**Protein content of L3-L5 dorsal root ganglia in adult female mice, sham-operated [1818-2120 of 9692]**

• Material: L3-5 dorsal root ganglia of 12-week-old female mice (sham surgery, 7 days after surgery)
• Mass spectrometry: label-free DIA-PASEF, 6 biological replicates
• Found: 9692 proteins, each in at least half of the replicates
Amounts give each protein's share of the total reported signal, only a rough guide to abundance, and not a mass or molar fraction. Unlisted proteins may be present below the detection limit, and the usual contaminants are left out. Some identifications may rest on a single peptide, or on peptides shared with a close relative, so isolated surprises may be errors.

rank,gene name,accession,protein,share (ppm)
1818,Hdgfl2,Q3UMU9,Hepatoma-derived growth factor-related protein 2,110
1819,Ppp1cc,P63087,Serine/threonine-protein phosphatase PP1-gamma catalytic subunit,110
1820,Sord,Q64442,Sorbitol dehydrogenase,110
1821,Vps4b,P46467,Vacuolar protein sorting-associated protein 4B,110
1822,Abhd16a,Q9Z1Q2,Phosphatidylserine lipase ABHD16A,110
1823,Snap47,Q8R570,Synaptosomal-associated protein 47,110
1824,Sumo1,P63166,Small ubiquitin-related modifier 1,110
1825,Optn,Q8K3K8,Optineurin,110
1826,Gne,Q91WG8,Bifunctional UDP-N-acetylglucosamine 2-epimerase/N-acetylmannosamine kinase,110
1827,Stx1b,P61264,Syntaxin-1B,110
1828,Rnf20/Rnf40,Q5DTM8,E3 ubiquitin-protein ligase BRE1A,110
1829,Smarcc2,Q6PDG5,SWI/SNF complex subunit SMARCC2,110
1830,Phyhipl,Q8BGT8,Phytanoyl-CoA hydroxylase-interacting protein-like,110
1831,Ndrg4,Q8BTG7,Protein NDRG4,110
1832,Mat2b,Q99LB6,Methionine adenosyltransferase 2 subunit beta,110
1833,Nes,Q6P5H2,Nestin,110
1834,Acot13,Q9CQR4,Acyl-coenzyme A thioesterase 13,110
1835,Abcf1,Q6P542,ATP-binding cassette sub-family F member 1,110
1836,Psph,Q99LS3,Phosphoserine phosphatase,110
1837,Fmnl2,A2APV2,Formin-like protein 2,110
1838,Pdk3,Q922H2,"[Pyruvate dehydrogenase (acetyl-transferring)] kinase isozyme 3, mitochondrial",110
1839,Soga3,Soga3,,110
1840,Ndufb9,Q9CQJ8,NADH dehydrogenase [ubiquinone] 1 beta subcomplex subunit 9,110
1841,Rcn1,Q05186,Reticulocalbin-1,110
1842,Ppa2,Q91VM9,"Inorganic pyrophosphatase 2, mitochondrial",110
1843,Banf1,O54962,Barrier-to-autointegration factor,110
1844,Sh3bgrl2,Q8BG73,SH3 domain-binding glutamic acid-rich-like protein 2,110
1845,Snu13,Q9D0T1,NHP2-like protein 1,110
1846,Actn3,O88990,Alpha-actinin-3,110
1847,Sar1b,Q9CQC9,Small COPII coat GTPase SAR1B,110
1848,Anp32e,P97822,Acidic leucine-rich nuclear phosphoprotein 32 family member E,110
1849,Acsl1,P41216,Long-chain-fatty-acid--CoA ligase 1,110
1850,Necap1,Q9CR95,Adaptin ear-binding coat-associated protein 1,110
1851,Slc27a1,Q60714,Long-chain fatty acid transport protein 1,110
1852,Col6a5,A6H584,Collagen alpha-5(VI) chain,110
1853,Oxr1,Q4KMM3,Oxidation resistance protein 1,110
1854,Gnpda2,Q9CRC9,Glucosamine-6-phosphate deaminase 2,110
1855,Fermt1/Fermt2,P59113,Fermitin family homolog 1,110
1856,Golga2,Q921M4,Golgin subfamily A member 2,110
1857,Drg1,P32233,Developmentally-regulated GTP-binding protein 1,110
1858,Vti1b,O88384,Vesicle transport through interaction with t-SNAREs homolog 1B,110
1859,Dhrs4,Q99LB2,Dehydrogenase/reductase SDR family member 4,110
1860,Snx2,Q9CWK8,Sorting nexin-2,110
1861,Vamp1/Vamp2/Vamp3,Q62442,Vesicle-associated membrane protein 1,110
1862,Plaa,P27612,Phospholipase A-2-activating protein,110
1863,Srsf9,Q9D0B0,Serine/arginine-rich splicing factor 9,110
1864,Cul2,Q9D4H8,Cullin-2,110
1865,Arhgap1,Q5FWK3,Rho GTPase-activating protein 1,110
1866,Fabp3,P11404,"Fatty acid-binding protein, heart",110
1867,Acin1,Q9JIX8,Apoptotic chromatin condensation inducer in the nucleus,110
1868,Itpa,Q9D892,Inosine triphosphate pyrophosphatase,110
1869,Ppp2r2a,Q6P1F6,Serine/threonine-protein phosphatase 2A 55 kDa regulatory subunit B alpha isoform,110
1870,Rpl39,P62892,Large ribosomal subunit protein eL39,110
1871,Elmo2,Q8BHL5,Engulfment and cell motility protein 2,110
1872,Gk,Q64516,Glycerol kinase,110
1873,Map1lc3b,Q9CQV6,Microtubule-associated protein 1 light chain 3 beta,110
1874,Gpld1,O70362,Phosphatidylinositol-glycan-specific phospholipase D,110
1875,Prkaa1,Q5EG47,5'-AMP-activated protein kinase catalytic subunit alpha-1,110
1876,Srrt,Q99MR6,Serrate RNA effector molecule homolog,110
1877,Tmem30a,Q8VEK0,Cell cycle control protein 50A,110
1878,Suclg2,Q9Z2I8,"Succinate--CoA ligase [GDP-forming] subunit beta, mitochondrial",110
1879,Tbcd,Q8BYA0,Tubulin-specific chaperone D,110
1880,Mbnl1/Mbnl2,Q9JKP5,Muscleblind-like protein 1,110
1881,Tango2,P54797,Transport and Golgi organization 2 homolog,110
1882,Dhrs7b,Q99J47,Dehydrogenase/reductase SDR family member 7B,110
1883,Plxnb1,Q8CJH3,Plexin-B1,110
1884,Plcg2,Q8CIH5,"1-phosphatidylinositol 4,5-bisphosphate phosphodiesterase gamma-2",110
1885,Dhcr24,Q8VCH6,Delta(24)-sterol reductase,110
1886,Fam98b,Q80VD1,Protein FAM98B,110
1887,Ech1,O35459,"Delta(3,5)-Delta(2,4)-dienoyl-CoA isomerase, mitochondrial",110
1888,Cluh,Q5SW19,Clustered mitochondria protein homolog,110
1889,Asph,Q8BSY0,Aspartyl/asparaginyl beta-hydroxylase,110
1890,Cul3,Q9JLV5,Cullin-3,110
1891,Acad9,Q8JZN5,"Complex I assembly factor ACAD9, mitochondrial",110
1892,Rragc/Rragd,Q99K70,Ras-related GTP-binding protein C,110
1893,Cybc1,Q3TYS2,Cytochrome b-245 chaperone 1,110
1894,Vps4a/Vps4b,Q8VEJ9,Vacuolar protein sorting-associated protein 4A,110
1895,Ssbp1,Q9CYR0,"Single-stranded DNA-binding protein, mitochondrial",110
1896,Ldah,Q8BVA5,Lipid droplet-associated hydrolase,110
1897,Dpysl4,O35098,Dihydropyrimidinase-related protein 4,110
1898,Gltp,Q9JL62,Glycolipid transfer protein,110
1899,Rab8b,P61028,Ras-related protein Rab-8B,110
1900,Svil,Q8K4L3,Supervillin,110
1901,Limch1,Q3UH68,LIM and calponin homology domains-containing protein 1,110
1902,Larp1,Q6ZQ58,La-related protein 1,110
1903,Chid1,Q922Q9,Chitinase domain-containing protein 1,110
1904,Thada,A8C756,tRNA (32-2'-O)-methyltransferase regulator THADA,110
1905,Snrpa,Q62189,U1 small nuclear ribonucleoprotein A,110
1906,Prep,Q9QUR6,Prolyl endopeptidase,110
1907,Rras,P10833,Ras-related protein R-Ras,110
1908,Igkc,P01837,Immunoglobulin kappa constant,110
1909,Eif4g2,Q62448,Eukaryotic translation initiation factor 4 gamma 2,110
1910,Ppp1r7,Q3UM45,Protein phosphatase 1 regulatory subunit 7,110
1911,Psmd5,Q8BJY1,26S proteasome non-ATPase regulatory subunit 5,110
1912,Plpbp,Q9Z2Y8,Pyridoxal phosphate homeostasis protein,110
1913,Reep1,Q8BGH4,Receptor expression-enhancing protein 1,110
1914,Snrpd1,P62315,Small nuclear ribonucleoprotein Sm D1,100
1915,Rab35,Q6PHN9,Ras-related protein Rab-35,100
1916,Itga2,Q62469,Integrin alpha-2,100
1917,Gripap1,Q8VD04,GRIP1-associated protein 1,100
1918,Syngr1,O55100,Synaptogyrin-1,100
1919,Atp5mpl,Atp5mpl,,100
1920,Tia1/Tial1,P52912,Cytotoxic granule associated RNA binding protein TIA1,100
1921,H2-Q8/H2-T23,P14430,"H-2 class I histocompatibility antigen, Q8 alpha chain",100
1922,Zmym4,A2A791,Zinc finger MYM-type protein 4,100
1923,Txndc17,Q9CQM5,Thioredoxin domain-containing protein 17,100
1924,Qki,Q9QYS9,KH domain-containing RNA-binding protein QKI,100
1925,Prkg1,P0C605,cGMP-dependent protein kinase 1,100
1926,Emc7,Q9EP72,Endoplasmic reticulum membrane protein complex subunit 7,100
1927,Cacna2d1,O08532,Voltage-dependent calcium channel subunit alpha-2/delta-1,100
1928,Emc4,Q9CZX9,ER membrane protein complex subunit 4,100
1929,Afg3l1/Afg3l2,Q920A7,Mitochondrial inner membrane m-AAA protease component AFG3L1,100
1930,Edf1,Q9JMG1,Endothelial differentiation-related factor 1,100
1931,Huwe1,Q7TMY8,E3 ubiquitin-protein ligase HUWE1,100
1932,Wfs1,P56695,Wolframin,100
1933,Usp15/Usp4,Q8R5H1,Ubiquitin carboxyl-terminal hydrolase 15,100
1934,Lgals8,Q9JL15,Galectin-8,100
1935,Extl2,Q9ES89,Exostosin-like 2,100
1936,Eftud2,O08810,116 kDa U5 small nuclear ribonucleoprotein component,100
1937,Gbe1,Q9D6Y9,"1,4-alpha-glucan-branching enzyme",100
1938,Degs1,O09005,Sphingolipid delta(4)-desaturase DES1,100
1939,Mtap,Q9CQ65,S-methyl-5'-thioadenosine phosphorylase,100
1940,Farp1,F8VPU2,"FERM, ARHGEF and pleckstrin domain-containing protein 1",100
1941,Mapk10/Mapk8/Mapk9,Q61831,Mitogen-activated protein kinase 10,100
1942,Pef1,Q8BFY6,Peflin,100
1943,Stim1,P70302,Stromal interaction molecule 1,100
1944,Clptm1,Q8VBZ3,Putative lipid scramblase CLPTM1,100
1945,Cfd,P03953,Complement factor D,100
1946,Mcam,Q8R2Y2,Cell surface glycoprotein MUC18,100
1947,Myh7,Q91Z83,Myosin-7,100
1948,Hnrnpul1,Q8VDM6,Heterogeneous nuclear ribonucleoprotein U-like protein 1,100
1949,Pccb,Q99MN9,"Propionyl-CoA carboxylase beta chain, mitochondrial",100
1950,Emb,P21995,Embigin,100
1951,Hras/Kras/Nras,Q61411,GTPase HRas,100
1952,Tagln,P37804,Transgelin,100
1953,Tra2b,P62996,Transformer-2 protein homolog beta,100
1954,Stk24,Q99KH8,Serine/threonine-protein kinase 24,100
1955,Eif2b2,Q99LD9,Translation initiation factor eIF2B subunit beta,100
1956,Serpina1e,Q00898,Alpha-1-antitrypsin 1-5,100
1957,Luc7l/Luc7l2,Q9CYI4,Putative RNA-binding protein Luc7-like 1,100
1958,Ap3s1,Q9DCR2,AP-3 complex subunit sigma-1,100
1959,Cops6,O88545,COP9 signalosome complex subunit 6,100
1960,Med15,Q924H2,Mediator of RNA polymerase II transcription subunit 15,100
1961,Mccc1,Q99MR8,"Methylcrotonoyl-CoA carboxylase subunit alpha, mitochondrial",100
1962,Akt1/Akt2/Akt3,P31750,RAC-alpha serine/threonine-protein kinase,100
1963,Lsm2,O35900,U6 snRNA-associated Sm-like protein LSm2,100
1964,Tbl2,Q9R099,Transducin beta-like protein 2,100
1965,Crip1,P63254,Cysteine-rich protein 1,100
1966,Fads2,Q9Z0R9,Acyl-CoA 6-desaturase,100
1967,Hebp2,Q9WU63,Heme-binding protein 2,100
1968,Hook3,Q8BUK6,Protein Hook homolog 3,100
1969,Eipr1,Q8K0G5,EARP and GARP complex-interacting protein 1,100
1970,Dnajc5,P60904,DnaJ homolog subfamily C member 5,100
1971,Itih3,Q61704,Inter-alpha-trypsin inhibitor heavy chain H3,100
1972,Cplx2,P84086,Complexin-2,100
1973,Prune1,Q8BIW1,Exopolyphosphatase PRUNE1,100
1974,Asap1,Q9QWY8,"Arf-GAP with SH3 domain, ANK repeat and PH domain-containing protein 1",100
1975,Nedd4l,Q8CFI0,E3 ubiquitin-protein ligase NEDD4-like,100
1976,Ipo7,Q9EPL8,Importin-7,100
1977,Acsf2,Q8VCW8,"Medium-chain acyl-CoA ligase ACSF2, mitochondrial",100
1978,Hhatl,Q9D1G3,Protein-cysteine N-palmitoyltransferase HHAT-like protein,100
1979,Man2a2,Q8BRK9,Alpha-mannosidase 2x,100
1980,Bzw2,Bzw2,,100
1981,Fntb,Q8K2I1,Protein farnesyltransferase subunit beta,100
1982,Rbm8a,Q9CWZ3,RNA-binding protein 8A,100
1983,Igsf8,Q8R366,Immunoglobulin superfamily member 8,100
1984,Fgf13,P70377,Fibroblast growth factor 13,100
1985,Ptrh2,Q8R2Y8,"Peptidyl-tRNA hydrolase 2, mitochondrial",100
1986,Aip,O08915,AH receptor-interacting protein,100
1987,Zpr1,Q62384,Zinc finger protein ZPR1,100
1988,Gabarapl1,Q8R3R8,Gamma-aminobutyric acid receptor-associated protein-like 1,100
1989,Sap130,Q8BIH0,Histone deacetylase complex subunit SAP130,100
1990,Spon1,Q8VCC9,Spondin-1,100
1991,Atad1,Q9D5T0,Outer mitochondrial transmembrane helix translocase,100
1992,Ube2d1/Ube2d2/Ube2d3,P61080,Ubiquitin-conjugating enzyme E2 D1,100
1993,Nrbp2,Q91V36,Nuclear receptor-binding protein 2,100
1994,Brox,Q8K2Q7,BRO1 domain-containing protein BROX,100
1995,Nans,Q99J77,N-acetylneuraminate-9-phosphate synthase,100
1996,Smg5,Q6ZPY2,Nonsense-mediated mRNA decay factor SMG5,99
1997,Ndufb1,P0DN34,NADH dehydrogenase [ubiquinone] 1 beta subcomplex subunit 1,99
1998,Ppfia3,P60469,Liprin-alpha-3,99
1999,Gosr2,O35166,Golgi SNAP receptor complex member 2,99
2000,Copg2,Q9QXK3,Coatomer subunit gamma-2,99
2001,Itm2b,O89051,Integral membrane protein 2B,99
2002,Fnbp1,Q80TY0,Formin-binding protein 1,99
2003,Nek7,Q9ES74,Serine/threonine-protein kinase Nek7,99
2004,Rcn3,Q8BH97,Reticulocalbin-3,99
2005,Rimkla,Q6PFX8,N-acetylaspartylglutamate synthase A,99
2006,App,P12023,Amyloid-beta precursor protein,99
2007,Ube3a,O08759,Ubiquitin-protein ligase E3A,99
2008,Rbm39,Q8VH51,RNA-binding protein 39,99
2009,Agfg1,Q8K2K6,Arf-GAP domain and FG repeat-containing protein 1,99
2010,Anapc2,Q8BZQ7,Anaphase-promoting complex subunit 2,99
2011,Vps26b,Q8C0E2,Vacuolar protein sorting-associated protein 26B,99
2012,Scarb2,O35114,Lysosome membrane protein 2,99
2013,Mapk8ip3/Spag9,Q9ESN9,C-Jun-amino-terminal kinase-interacting protein 3,99
2014,Tm9sf4,Q8BH24,Transmembrane 9 superfamily member 4,99
2015,Plscr3,Q9JIZ9,Phospholipid scramblase 3,99
2016,Snx18,Q91ZR2,Sorting nexin-18,99
2017,Cdc42ep4,Q9JM96,Cdc42 effector protein 4,99
2018,Sigmar1,O55242,Sigma non-opioid intracellular receptor 1,99
2019,Eif4g3,Q80XI3,Eukaryotic translation initiation factor 4 gamma 3,99
2020,Pycr2,Q922Q4,Pyrroline-5-carboxylate reductase 2,99
2021,Gabarap/Gabarapl1/Gabarapl2,Q9DCD6,Gamma-aminobutyric acid receptor-associated protein,99
2022,Slc25a20,Q9Z2Z6,Mitochondrial carnitine/acylcarnitine carrier protein,98
2023,Gatd1,Q8BFQ8,Glutamine amidotransferase-like class 1 domain-containing protein 1,98
2024,Col3a1,P08121,Collagen alpha-1(III) chain,98
2025,Mgst1,Q91VS7,Microsomal glutathione S-transferase 1,98
2026,Tomm40,Q9QYA2,Mitochondrial import receptor subunit TOM40 homolog,98
2027,Ube2h,P62257,Ubiquitin-conjugating enzyme E2 H,98
2028,Aacs,Q9D2R0,Acetoacetyl-CoA synthetase,98
2029,Lclat1,Q3UN02,Lysocardiolipin acyltransferase 1,98
2030,Ube2i,P63280,SUMO-conjugating enzyme UBC9,98
2031,Pak2,Q8CIN4,Serine/threonine-protein kinase PAK 2,98
2032,Lmf2,Q8C3X8,Lipase maturation factor 2,98
2033,Mrps9,Q9D7N3,Small ribosomal subunit protein uS9m,98
2034,Cntnap1,O54991,Contactin-associated protein 1,98
2035,Oxsr1,Q6P9R2,Serine/threonine-protein kinase OSR1,98
2036,Kctd8,Q50H33,BTB/POZ domain-containing protein KCTD8,98
2037,Toe1,Q9D2E2,Target of EGR1 protein 1,98
2038,Sh3gl2,Q62420,Endophilin-A1,98
2039,Sqstm1,Q64337,Sequestosome-1,97
2040,Cyria/Cyrib,Q8BHZ0,CYFIP-related Rac1 interactor A,97
2041,Denr,Q9CQJ6,Density-regulated protein,97
2042,Map4k4/Mink1/Tnik,P97820,Mitogen-activated protein kinase kinase kinase kinase 4,97
2043,Naa25,Q8BWZ3,"N-alpha-acetyltransferase 25, NatB auxiliary subunit",97
2044,Ufd1,P70362,Ubiquitin recognition factor in ER-associated degradation protein 1,97
2045,Ube2z,Q3UE37,Ubiquitin-conjugating enzyme E2 Z,97
2046,Pin1,Q9QUR7,Peptidyl-prolyl cis-trans isomerase NIMA-interacting 1,97
2047,Ube2j1,Q9JJZ4,Ubiquitin-conjugating enzyme E2 J1,97
2048,Pcp4,P63054,Calmodulin regulator protein PCP4,97
2049,Acp3,Q8CE08,Prostatic acid phosphatase,97
2050,Lgals3,P16110,Galectin-3,97
2051,Uqcc2,Q9CQY6,Ubiquinol-cytochrome c reductase complex assembly factor 2,97
2052,Arfgef2,A2A5R2,Brefeldin A-inhibited guanine nucleotide-exchange protein 2,97
2053,Pnpt1,Q8K1R3,"Polyribonucleotide nucleotidyltransferase 1, mitochondrial",97
2054,Itih2,Q61703,Inter-alpha-trypsin inhibitor heavy chain H2,97
2055,Mrpl11,Q9CQF0,Large ribosomal subunit protein uL11m,97
2056,Mapk8ip1,Q9WVI9,C-Jun-amino-terminal kinase-interacting protein 1,97
2057,Matn2,O08746,Matrilin-2,96
2058,Cts8/Ctsl,Q9JI81,Cathepsin 8,96
2059,Pcyt1a/Pcyt1b,P49586,Choline-phosphate cytidylyltransferase A,96
2060,Ankrd17,Q99NH0,Ankyrin repeat domain-containing protein 17,96
2061,Sft2d2,Q8VD57,Vesicle transport protein SFT2B,96
2062,Rps6ka3,P18654,Ribosomal protein S6 kinase alpha-3,96
2063,Chl1,P70232,Neural cell adhesion molecule L1-like protein,96
2064,Galnt17,Q7TT15,Polypeptide N-acetylgalactosaminyltransferase 17,96
2065,Abcf2,Q99LE6,ATP-binding cassette sub-family F member 2,96
2066,Rcn2,Q8BP92,Reticulocalbin-2,96
2067,Diras1,Q91Z61,GTP-binding protein Di-Ras1,96
2068,Nqo2,Q9JI75,Ribosyldihydronicotinamide dehydrogenase [quinone],96
2069,Trio,Q0KL02,Triple functional domain protein,96
2070,Zdhhc17,Q80TN5,Palmitoyltransferase ZDHHC17,95
2071,Rheb,Q921J2,GTP-binding protein Rheb,95
2072,Tial1,P70318,Nucleolysin TIAR,95
2073,Ampd1/Ampd3,Q3V1D3,AMP deaminase 1,95
2074,Nop56,Q9D6Z1,Nucleolar protein 56,95
2075,Usp7,Q6A4J8,Ubiquitin carboxyl-terminal hydrolase 7,95
2076,Fnta,Q61239,Protein farnesyltransferase/geranylgeranyltransferase type-1 subunit alpha,95
2077,Metap1,Q8BP48,Methionine aminopeptidase 1,95
2078,Cenpv,Q9CXS4,Centromere protein V,95
2079,Cul4b,A2A432,Cullin-4B,95
2080,Sorl1,O88307,Sortilin-related receptor,95
2081,Adprh,P54923,ADP-ribosylhydrolase ARH1,95
2082,Wdr7,Q920I9,WD repeat-containing protein 7,95
2083,Crkl,P47941,Crk-like protein,95
2084,Ppp1r21,Q3TDD9,Protein phosphatase 1 regulatory subunit 21,95
2085,Agps,Q8C0I1,"Alkyldihydroxyacetonephosphate synthase, peroxisomal",94
2086,Vwa8,Q8CC88,von Willebrand factor A domain-containing protein 8,94
2087,Pgls,Q9CQ60,6-phosphogluconolactonase,94
2088,Agpat3,Q9D517,1-acyl-sn-glycerol-3-phosphate acyltransferase gamma,94
2089,Bclaf1,Q8K019,Bcl-2-associated transcription factor 1,94
2090,Crk,Q64010,Adapter molecule crk,94
2091,Tmem33,Q9CR67,Transmembrane protein 33,94
2092,Gas7,Q60780,Growth arrest-specific protein 7,94
2093,C2cd2,E9Q3C1,C2 domain-containing protein 2,94
2094,Ndst1,Q3UHN9,Bifunctional heparan sulfate N-deacetylase/N-sulfotransferase 1,94
2095,Lamtor3,O88653,Ragulator complex protein LAMTOR3,94
2096,Smarcc1/Smarcc2,P97496,SWI/SNF complex subunit SMARCC1,94
2097,Golga4,Q91VW5,Golgin subfamily A member 4,94
2098,Itgav,P43406,Integrin alpha-V,94
2099,Capn5,O08688,Calpain-5,94
2100,Acadsb,Q9DBL1,"Short/branched chain specific acyl-CoA dehydrogenase, mitochondrial",94
2101,Vps26a,P40336,Vacuolar protein sorting-associated protein 26A,94
2102,Rbm19,Q8R3C6,Probable RNA-binding protein 19,94
2103,Elavl3,Q60900,ELAV-like protein 3,94
2104,F13a1,Q8BH61,Coagulation factor XIII A chain,94
2105,Mtnd5,P03921,NADH-ubiquinone oxidoreductase chain 5,94
2106,Mrps26,Q80ZS3,Small ribosomal subunit protein mS26,94
2107,Syt6,Q9R0N8,Synaptotagmin-6,93
2108,Gmps,Q3THK7,GMP synthase [glutamine-hydrolyzing],93
2109,Acyp1,P56376,Acylphosphatase-1,93
2110,Tnpo1,Q8BFY9,Transportin-1,93
2111,Znf638,Q61464,Zinc finger protein 638,93
2112,Elovl5,Q8BHI7,Very long chain fatty acid elongase 5,93
2113,Pak1/Pak2/Pak3,O88643,Serine/threonine-protein kinase PAK 1,93
2114,Epm2aip1,Q8VEH5,EPM2A-interacting protein 1,93
2115,Crat,P47934,Carnitine O-acetyltransferase,93
2116,Gemin5,Q8BX17,Gem-associated protein 5,93
2117,Dhrs7,Q9CXR1,Dehydrogenase/reductase SDR family member 7,93
2118,Bpnt2,Q80V26,"Golgi-resident adenosine 3',5'-bisphosphate 3'-phosphatase",93
2119,Sf3a1,Q8K4Z5,Splicing factor 3A subunit 1,93
2120,Nipsnap3b,Q9CQE1,Protein NipSnap homolog 3B,93